Title: Gallus gallus SEC11A (Signal peptidase complex catalytic subunit SEC11) [Q5ZMQ3]

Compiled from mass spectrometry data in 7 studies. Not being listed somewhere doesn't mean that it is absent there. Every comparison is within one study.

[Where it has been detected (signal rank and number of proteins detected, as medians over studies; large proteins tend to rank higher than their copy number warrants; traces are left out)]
- chondrogenic micromass culture [no. 600 of 5900 (1 study)]
- midbrain [no. 1100 of 5800 (1 study)]
- liver [no. 1300 of 5300 (1 study)]
- brain [no. 2300 of 6300 (1 study)]
- DT40 cells [no. 2100 of 5100 (2 studies, 1500 to 2800)]

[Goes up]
- day 15 vs day 1 of chondrogenic culture — chondrogenic micromass cultures from chicken embryonic limb bud chondroprogenitor cells — 1.8x (n=3)

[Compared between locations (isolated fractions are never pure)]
- migrasomes (collagen) vs cell body — Gallus gallus embryo cells — 4.4x higher (n=3)
- migrasomes (trypsin) vs cell body — Gallus gallus embryo cells — 3.6x higher (n=2)